== CTHT_0051200 non-specific serine/threonine protein kinase in Chaetomium thermophilum ==

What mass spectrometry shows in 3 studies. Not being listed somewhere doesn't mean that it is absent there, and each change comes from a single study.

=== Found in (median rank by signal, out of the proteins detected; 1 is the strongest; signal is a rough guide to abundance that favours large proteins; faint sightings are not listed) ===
- mycelium; no. 1300 of 3700 (1 study)
- cultured cells; no. 3100 of 5000 (1 study)

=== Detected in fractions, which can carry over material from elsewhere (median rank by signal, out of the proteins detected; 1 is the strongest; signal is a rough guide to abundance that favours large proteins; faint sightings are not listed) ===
- cultured cells, high-molecular-weight SEC fractions; no. 770 of 3000 (1 study)